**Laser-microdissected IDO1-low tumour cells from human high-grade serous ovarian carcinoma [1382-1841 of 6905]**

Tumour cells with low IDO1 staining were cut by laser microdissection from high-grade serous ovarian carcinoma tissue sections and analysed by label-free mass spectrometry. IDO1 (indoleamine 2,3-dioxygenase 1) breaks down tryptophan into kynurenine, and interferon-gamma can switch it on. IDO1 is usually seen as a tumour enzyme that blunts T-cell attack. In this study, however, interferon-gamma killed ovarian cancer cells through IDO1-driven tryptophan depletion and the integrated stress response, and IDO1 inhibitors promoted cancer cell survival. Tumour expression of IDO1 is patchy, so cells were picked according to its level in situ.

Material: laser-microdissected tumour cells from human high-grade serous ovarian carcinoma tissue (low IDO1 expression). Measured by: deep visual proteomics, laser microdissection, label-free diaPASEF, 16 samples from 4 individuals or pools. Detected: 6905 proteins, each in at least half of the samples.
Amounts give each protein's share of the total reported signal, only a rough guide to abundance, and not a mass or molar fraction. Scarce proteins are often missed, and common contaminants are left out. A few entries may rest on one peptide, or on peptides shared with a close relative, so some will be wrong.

rank,gene_name,accession,amount (ppm),seen_in
1382,LAMTOR3,Q9UHA4,120,16/16
1383,PREB,Q9HCU5,120,16/16
1384,CEP85,Q6P2H3,120,10/16
1385,APOA2,P02652,120,16/16
1386,IRF9,Q00978,120,16/16
1387,BLVRB,P30043,120,16/16
1388,NEDD8,Q15843,120,16/16
1389,ITPA,Q9BY32,120,16/16
1390,WDR43,Q15061,120,16/16
1391,NNT,Q13423,120,16/16
1392,CDC5L,Q99459,110,16/16
1393,ERMP1,Q7Z2K6,110,16/16
1394,BAZ1B,Q9UIG0,110,16/16
1395,ETHE1,O95571,110,16/16
1396,STRAP,Q9Y3F4,110,16/16
1397,SMARCD2,Q92925,110,16/16
1398,CHMP1B,Q7LBR1,110,16/16
1399,DNPH1,O43598,110,16/16
1400,DNAJC9,Q8WXX5,110,16/16
1401,BPHL,Q86WA6,110,16/16
1402,CYB5A,P00167,110,16/16
1403,TARDBP,Q13148,110,16/16
1404,GTPBP4,Q9BZE4,110,16/16
1405,PGP,A6NDG6,110,16/16
1406,ISOC2,Q96AB3,110,16/16
1407,THUMPD1,Q9NXG2,110,16/16
1408,M6PR,P20645,110,16/16
1409,RNF213,Q63HN8,110,16/16
1410,NCLN,Q969V3,110,16/16
1411,HLA-E,P13747,110,16/16
1412,MARCKSL1,P49006,110,16/16
1413,ACOT7,O00154,110,16/16
1414,LRIG1,Q96JA1,110,16/16
1415,MAP1B,P46821,110,16/16
1416,REEP5,Q00765,110,16/16
1417,UBXN1,Q04323,110,16/16
1418,CTNNBL1,Q8WYA6,110,16/16
1419,VMA21,Q3ZAQ7,110,16/16
1420,DGLUCY,Q7Z3D6,110,16/16
1421,TTC1,Q99614,110,16/16
1422,IK,Q13123,110,16/16
1423,DARS2,Q6PI48,110,16/16
1424,LTF,P02788,110,16/16
1425,DERL1,Q9BUN8,110,16/16
1426,THSD4,Q6ZMP0,110,16/16
1427,ADSL,P30566,110,16/16
1428,GCDH,Q92947,110,16/16
1429,SMC3,Q9UQE7,110,16/16
1430,PDCD5,O14737,110,16/16
1431,RAP2C,Q9Y3L5,110,16/16
1432,ASNS,P08243,110,16/16
1433,SFXN1,Q9H9B4,110,16/16
1434,CNTRL,Q7Z7A1,110,14/16
1435,SNX5,Q9Y5X3,110,16/16
1436,SHMT1,P34896,110,16/16
1437,AKR1C3,P42330,110,16/16
1438,KIF5B,P33176,110,16/16
1439,NSF,P46459,110,16/16
1440,TNPO1,Q92973,110,16/16
1441,MTPN,P58546,110,16/16
1442,ARF6,P62330,110,16/16
1443,POLR2B,P30876,110,16/16
1444,ARHGDIB,P52566,110,16/16
1445,ARPC1A,Q92747,110,16/16
1446,DDX39A,O00148,110,16/16
1447,FGA,P02671,110,16/16
1448,GRB2,P62993,110,16/16
1449,PSMF1,Q92530,110,16/16
1450,KPNA2,P52292,110,16/16
1451,ADPRS,Q9NX46,110,16/16
1452,UNC45A,Q9H3U1,110,16/16
1453,RFC4,P35249,110,16/16
1454,CDK11B,P21127,110,16/16
1455,OCIAD1,Q9NX40,110,16/16
1456,SRSF5,Q13243,110,16/16
1457,FAM98B,Q52LJ0,110,16/16
1458,RBM17,Q96I25,110,16/16
1459,EPB41L1,Q9H4G0,110,16/16
1460,ACSL3,O95573,110,16/16
1461,ACAT2,Q9BWD1,110,16/16
1462,FAF2,Q96CS3,110,16/16
1463,PMM2,O15305,110,16/16
1464,ZFHX4,Q86UP3,110,9/16
1465,RPA2,P15927,110,16/16
1466,PGAM5,Q96HS1,110,16/16
1467,MTCH1,Q9NZJ7,110,16/16
1468,HSPH1,Q92598,110,16/16
1469,DBN1,Q16643,110,16/16
1470,ABCE1,P61221,110,16/16
1471,RPRD1B,Q9NQG5,110,16/16
1472,RPRD1A,Q96P16,110,16/16
1473,ANP32E,Q9BTT0,110,16/16
1474,LSM4,Q9Y4Z0,110,16/16
1475,PCF11,O94913,110,16/16
1476,SRP68,Q9UHB9,110,16/16
1477,PLIN3,O60664,110,16/16
1478,FGG,P02679,110,16/16
1479,YRDC,Q86U90,110,15/16
1480,PLPBP,O94903,110,16/16
1481,VAMP8,Q9BV40,100,16/16
1482,NHERF1,O14745,100,16/16
1483,PFKM,P08237,100,16/16
1484,PTPA,Q15257,100,16/16
1485,WRNIP1,Q96S55,100,16/16
1486,SMAP,O00193,100,16/16
1487,ALDH1A1,P00352,100,16/16
1488,TNKS1BP1,Q9C0C2,100,16/16
1489,IPO5,O00410,100,16/16
1490,SPRYD4,Q8WW59,100,16/16
1491,SCRN1,Q12765,100,16/16
1492,S100A14,Q9HCY8,100,15/16
1493,RRP9,O43818,100,16/16
1494,PYCARD,Q9ULZ3,100,16/16
1495,PPP1R12A,O14974,100,16/16
1496,OXCT1,P55809,100,16/16
1497,TRIM25,Q14258,100,16/16
1498,IPO9,Q96P70,100,16/16
1499,PAK1,Q13153,100,16/16
1500,COPE,O14579,100,16/16
1501,FMR1,Q06787,100,16/16
1502,EPPK1,P58107,100,16/16
1503,FDXR,P22570,100,16/16
1504,ZYX,Q15942,100,16/16
1505,SORL1,Q92673,100,16/16
1506,DNAJA1,P31689,100,16/16
1507,PCNP,Q8WW12,100,16/16
1508,PSMC6,P62333,100,16/16
1509,NCKAP1,Q9Y2A7,100,16/16
1510,VAMP3,Q15836,100,16/16
1511,COPS2,P61201,100,16/16
1512,DDX42,Q86XP3,100,16/16
1513,SAE1,Q9UBE0,100,16/16
1514,RSU1,Q15404,100,16/16
1515,SAMM50,Q9Y512,100,16/16
1516,ALPL,P05186,100,16/16
1517,MMAB,Q96EY8,100,16/16
1518,GRPEL1,Q9HAV7,100,16/16
1519,EPS8L2,Q9H6S3,100,16/16
1520,TOMM40,O96008,100,16/16
1521,COQ6,Q9Y2Z9,100,16/16
1522,TMT1A,Q9H8H3,100,16/16
1523,CCS,O14618,100,16/16
1524,RIMS1,Q86UR5,100,13/16
1525,ITPR2,Q14571,100,16/16
1526,COL1A2,P08123,100,16/16
1527,CORO1A,P31146,100,16/16
1528,PRPF31,Q8WWY3,100,16/16
1529,POTEJ,P0CG39,100,16/16
1530,SPCS3,P61009,100,16/16
1531,NLRC3,Q7RTR2,100,14/16
1532,ATXN2L,Q8WWM7,100,16/16
1533,PLXNB2,O15031,100,16/16
1534,GLS2,Q9UI32,100,15/16
1535,SMARCE1,Q969G3,99,16/16
1536,DYNC1LI2,O43237,99,16/16
1537,CHORDC1,Q9UHD1,99,16/16
1538,ELOC,Q15369,99,16/16
1539,PSMB6,P28072,99,16/16
1540,CCAR1,Q8IX12,99,16/16
1541,SF3A3,Q12874,99,16/16
1542,BZW1,Q7L1Q6,99,16/16
1543,SGPL1,O95470,99,16/16
1544,CPT1A,P50416,99,16/16
1545,CRKL,P46109,98,16/16
1546,GNAS,P63092,98,16/16
1547,ACOT13,Q9NPJ3,98,16/16
1548,EHD4,Q9H223,98,16/16
1549,HTATSF1,O43719,98,16/16
1550,REXO2,Q9Y3B8,98,16/16
1551,SCARB2,Q14108,97,16/16
1552,KIF3B,O15066,97,16/16
1553,AIMP2,Q13155,97,16/16
1554,SPINT1,O43278,97,16/16
1555,PQBP1,O60828,97,16/16
1556,DTYMK,P23919,97,16/16
1557,PODXL,O00592,97,16/16
1558,PPP1CB,P62140,97,16/16
1559,NDUFS5,O43920,97,16/16
1560,DSC2,Q02487,97,16/16
1561,SLCO6A1,Q86UG4,97,16/16
1562,LARP1,Q6PKG0,97,16/16
1563,EFL1,Q7Z2Z2,96,16/16
1564,NUP107,P57740,96,16/16
1565,AK1,P00568,96,16/16
1566,HDHD5,Q9BXW7,96,16/16
1567,NDUFS8,O00217,96,16/16
1568,AP2B1,P63010,96,16/16
1569,CSTF2,P33240,96,16/16
1570,UBA7,P41226,96,16/16
1571,UGDH,O60701,96,16/16
1572,PPIL1,Q9Y3C6,96,16/16
1573,SEPTIN8,Q92599,96,16/16
1574,CAST,P20810,96,16/16
1575,EIF5,P55010,95,16/16
1576,EBP,Q15125,95,16/16
1577,AP1B1,Q10567,95,16/16
1578,NDUFA9,Q16795,95,16/16
1579,CNN3,Q15417,95,16/16
1580,PPIF,P30405,95,16/16
1581,ZC3H15,Q8WU90,95,16/16
1582,ARHGEF2,Q92974,95,16/16
1583,GSTM2,P28161,95,16/16
1584,SSR3,Q9UNL2,95,16/16
1585,GNL3,Q9BVP2,95,16/16
1586,NLRX1,Q86UT6,95,16/16
1587,PES1,O00541,95,16/16
1588,SLC25A10,Q9UBX3,95,16/16
1589,CARM1,Q86X55,95,16/16
1590,DRG1,Q9Y295,95,16/16
1591,CDK4,P11802,94,16/16
1592,GGH,Q92820,94,16/16
1593,CHID1,Q9BWS9,94,16/16
1594,GMFB,P60983,94,16/16
1595,RPL36A,P83881,94,16/16
1596,QTRT1,Q9BXR0,94,16/16
1597,SUPT4H1,P63272,94,16/16
1598,TUBB6,Q9BUF5,94,16/16
1599,PRPF40A,O75400,94,16/16
1600,NOP16,Q9Y3C1,94,16/16
1601,VTN,P04004,94,16/16
1602,TOMM70,O94826,94,16/16
1603,IFIT1,P09914,94,16/16
1604,CDK2,P24941,93,16/16
1605,DBI,P07108,93,16/16
1606,ALDH1B1,P30837,93,16/16
1607,NBN,O60934,93,16/16
1608,SNX12,Q9UMY4,93,16/16
1609,PLOD1,Q02809,93,16/16
1610,PREP,P48147,93,16/16
1611,NUP205,Q92621,93,16/16
1612,MRPS34,P82930,93,16/16
1613,GMPR2,Q9P2T1,93,16/16
1614,FAM120A,Q9NZB2,93,16/16
1615,LSM7,Q9UK45,93,16/16
1616,TRAM1,Q15629,93,16/16
1617,STAT3,P40763,93,16/16
1618,DPM1,O60762,93,16/16
1619,RPS17,P08708,93,16/16
1620,ADD3,Q9UEY8,93,16/16
1621,AP2A1,O95782,93,16/16
1622,MGST3,O14880,93,16/16
1623,OPLAH,O14841,93,16/16
1624,GYG1,P46976,92,16/16
1625,HACD3,Q9P035,92,16/16
1626,RPF2,Q9H7B2,92,16/16
1627,YY1,P25490,92,16/16
1628,COPG2,Q9UBF2,92,16/16
1629,PAIP1,Q9H074,92,16/16
1630,NUP98,P52948,92,16/16
1631,AP1G1,O43747,92,16/16
1632,NOP9,Q86U38,92,16/16
1633,TBL3,Q12788,92,16/16
1634,ITPR3,Q14573,92,16/16
1635,GALK1,P51570,92,16/16
1636,IFIT2,P09913,92,14/16
1637,CEPT1,Q9Y6K0,92,16/16
1638,RALB,P11234,92,16/16
1639,EIF4E,P06730,92,16/16
1640,POLR2E,P19388,92,16/16
1641,MRPL43,Q8N983,92,16/16
1642,RAB1B,Q9H0U4,92,16/16
1643,MCU,Q8NE86,92,16/16
1644,NDUFA10,O95299,92,16/16
1645,PAXX,Q9BUH6,91,16/16
1646,FOXK1,P85037,91,16/16
1647,CBFB,Q13951,91,16/16
1648,RFC5,P40937,91,16/16
1649,CTPS1,P17812,91,16/16
1650,PDCD11,Q14690,91,16/16
1651,METAP2,P50579,91,16/16
1652,PEX11B,O96011,91,16/16
1653,DBNL,Q9UJU6,91,16/16
1654,PTK7,Q13308,91,16/16
1655,SSH3,Q8TE77,91,16/16
1656,ILVBL,A1L0T0,90,16/16
1657,EMG1,Q92979,90,16/16
1658,AZGP1,P25311,90,16/16
1659,EFHD2,Q96C19,90,16/16
1660,SCAMP3,O14828,90,16/16
1661,RELA,Q04206,90,16/16
1662,COQ7,Q99807,90,16/16
1663,WDR75,Q8IWA0,90,16/16
1664,CUL4B,Q13620,90,16/16
1665,SAR1B,Q9Y6B6,90,16/16
1666,IGF2BP3,O00425,90,14/16
1667,CTSZ,Q9UBR2,89,16/16
1668,PARP9,Q8IXQ6,89,16/16
1669,RBM3,P98179,89,16/16
1670,MX2,P20592,89,15/16
1671,GLOD4,Q9HC38,89,16/16
1672,EMC1,Q8N766,89,16/16
1673,ATP1B3,P54709,89,16/16
1674,HAGH,Q16775,89,16/16
1675,CLCC1,Q96S66,89,16/16
1676,TIMM44,O43615,89,16/16
1677,ACBD3,Q9H3P7,89,16/16
1678,RANBP2,P49792,89,16/16
1679,PICALM,Q13492,89,16/16
1680,ATL3,Q6DD88,89,16/16
1681,H6PD,O95479,89,16/16
1682,MOB1B,Q7L9L4,89,16/16
1683,RAB21,Q9UL25,89,16/16
1684,SLC35A4,L0R6Q1,89,16/16
1685,KPNA6,O60684,89,16/16
1686,DHRS4,Q9BTZ2,89,16/16
1687,RAB18,Q9NP72,88,16/16
1688,AMPD2,Q01433,88,16/16
1689,RUSF1,Q96GQ5,88,16/16
1690,PPP4C,P60510,88,16/16
1691,NIPSNAP3A,Q9UFN0,88,16/16
1692,PPP1R7,Q15435,88,16/16
1693,RPL37A,P61513,88,16/16
1694,SUMF2,Q8NBJ7,88,16/16
1695,HM13,Q8TCT9,88,16/16
1696,NOMO1,Q15155,88,16/16
1697,OPA1,O60313,88,16/16
1698,UCHL3,P15374,88,16/16
1699,IDE,P14735,88,16/16
1700,ZNRD2,O60232,88,16/16
1701,ATP5PF,P18859,87,16/16
1702,XPC,Q01831,87,16/16
1703,SEC23B,Q15437,87,16/16
1704,SPINT2,O43291,87,16/16
1705,PEF1,Q9UBV8,87,16/16
1706,HDHD3,Q9BSH5,87,16/16
1707,PNP,P00491,87,16/16
1708,DCTN3,O75935,87,16/16
1709,UBL5,Q9BZL1,87,16/16
1710,PMPCA,Q10713,87,16/16
1711,EIF2B5,Q13144,87,16/16
1712,TTR,P02766,87,16/16
1713,FAHD1,Q6P587,86,16/16
1714,SLFN5,Q08AF3,86,16/16
1715,LAMB2,P55268,86,16/16
1716,GPD1L,Q8N335,86,16/16
1717,SEC13,P55735,86,16/16
1718,CAB39,Q9Y376,86,16/16
1719,BCKDHA,P12694,86,16/16
1720,PSMD12,O00232,86,16/16
1721,ALDH18A1,P54886,86,16/16
1722,SPTLC1,O15269,86,16/16
1723,NFYC,Q13952,86,16/16
1724,PDCD10,Q9BUL8,86,16/16
1725,SELENOF,O60613,86,16/16
1726,ARAP1,Q96P48,85,16/16
1727,CADM1,Q9BY67,85,16/16
1728,SAFB2,Q14151,85,16/16
1729,HMBS,P08397,85,16/16
1730,PNPO,Q9NVS9,85,16/16
1731,ALDH3A2,P51648,85,16/16
1732,DERA,Q9Y315,84,16/16
1733,INTS7,Q9NVH2,84,16/16
1734,POLD2,P49005,84,16/16
1735,NPLOC4,Q8TAT6,84,16/16
1736,TCOF1,Q13428,84,16/16
1737,RAB5A,P20339,84,16/16
1738,DNAJA3,Q96EY1,84,16/16
1739,SEPTIN11,Q9NVA2,84,16/16
1740,PSMD4,P55036,84,16/16
1741,MYO1C,O00159,84,16/16
1742,DRAP1,Q14919,84,16/16
1743,HNRNPLL,Q8WVV9,84,16/16
1744,MRTO4,Q9UKD2,84,16/16
1745,C11orf68,Q9H3H3,83,16/16
1746,APOD,P05090,83,16/16
1747,C8orf82,Q6P1X6,83,16/16
1748,ALOX5AP,P20292,83,16/16
1749,ARFGAP2,Q8N6H7,83,16/16
1750,SLC27A3,Q5K4L6,83,16/16
1751,PEA15,Q15121,83,16/16
1752,XPO7,Q9UIA9,83,16/16
1753,LZIC,Q8WZA0,83,16/16
1754,GLG1,Q92896,83,16/16
1755,NFKB2,Q00653,83,16/16
1756,GBE1,Q04446,83,16/16
1757,TMX3,Q96JJ7,83,16/16
1758,NDRG1,Q92597,82,16/16
1759,EIF4G2,P78344,82,16/16
1760,DNAJC8,O75937,82,16/16
1761,TEX10,Q9NXF1,82,16/16
1762,SRSF10,O75494,82,16/16
1763,MFSD10,Q14728,82,16/16
1764,ASF1A,Q9Y294,82,16/16
1765,KIF2A,O00139,82,16/16
1766,EIF5B,O60841,82,16/16
1767,MTA2,O94776,82,16/16
1768,SNX1,Q13596,82,16/16
1769,EPS8L1,Q8TE68,82,16/16
1770,SAP18,O00422,81,16/16
1771,UBA6,A0AVT1,81,16/16
1772,DCXR,Q7Z4W1,81,16/16
1773,GNS,P15586,81,16/16
1774,TMT1B,Q6UX53,81,16/16
1775,UBE2K,P61086,81,16/16
1776,ARHGAP4,P98171,81,16/16
1777,TICAM2/TMED7,Q86XR7,81,16/16
1778,TRIR,Q9BQ61,81,16/16
1779,UTP4,Q969X6,81,16/16
1780,GGCT,O75223,81,16/16
1781,COPS6,Q7L5N1,81,16/16
1782,DENR,O43583,81,16/16
1783,CDK5RAP3,Q96JB5,81,16/16
1784,POLR1C,O15160,81,16/16
1785,LAGE3,Q14657,81,16/16
1786,PRPF4,O43172,81,16/16
1787,ASAH1,Q13510,81,16/16
1788,PPIG,Q13427,81,16/16
1789,VAPB,O95292,81,16/16
1790,LAS1L,Q9Y4W2,81,16/16
1791,NDUFA2,O43678,81,16/16
1792,SUCLA2,Q9P2R7,81,16/16
1793,NUBP1,P53384,80,16/16
1794,CMAS,Q8NFW8,80,16/16
1795,CYP4X1,Q8N118,80,15/16
1796,ILKAP,Q9H0C8,80,16/16
1797,DHRS1,Q96LJ7,80,12/16
1798,PPIH,O43447,80,16/16
1799,CHERP,Q8IWX8,80,16/16
1800,SERPINC1,P01008,80,16/16
1801,RNPS1,Q15287,80,16/16
1802,NUP54,Q7Z3B4,80,16/16
1803,PGM2L1,Q6PCE3,80,16/16
1804,SPTBN2,O15020,80,16/16
1805,ZC3HAV1,Q7Z2W4,80,16/16
1806,HEBP2,Q9Y5Z4,80,16/16
1807,XPNPEP1,Q9NQW7,80,16/16
1808,TMEM126A,Q9H061,79,16/16
1809,STAT2,P52630,79,16/16
1810,SLC44A2,Q8IWA5,79,16/16
1811,OAT,P04181,79,16/16
1812,DBR1,Q9UK59,79,16/16
1813,SUPT5H,O00267,79,16/16
1814,LETM1,O95202,79,16/16
1815,RBMXL1,Q96E39,79,16/16
1816,ZMPSTE24,O75844,79,16/16
1817,ZRANB3,Q5FWF4,79,16/16
1818,BPNT1,O95861,79,16/16
1819,HSPG2,P98160,79,16/16
1820,CYP20A1,Q6UW02,79,16/16
1821,MRPL37,Q9BZE1,79,16/16
1822,EIF2B4,Q9UI10,78,16/16
1823,NDUFS7,O75251,78,16/16
1824,CLTB,P09497,78,16/16
1825,YKT6,O15498,78,16/16
1826,ZBTB20,Q9HC78,78,16/16
1827,OSBP,P22059,78,16/16
1828,TRMT6,Q9UJA5,78,16/16
1829,OGA,O60502,78,16/16
1830,DBT,P11182,78,16/16
1831,PURB,Q96QR8,78,16/16
1832,PRKCD,Q05655,78,16/16
1833,ALKBH7,Q9BT30,78,15/16
1834,CUL3,Q13618,78,16/16
1835,ALG1,Q9BT22,78,16/16
1836,ADD1,P35611,78,16/16
1837,AAAS,Q9NRG9,78,16/16
1838,HSP90AB4P,Q58FF6,78,16/16
1839,PRPS1,P60891,78,16/16
1840,ARHGAP5,Q13017,77,16/16
1841,STXBP6,Q8NFX7,77,16/16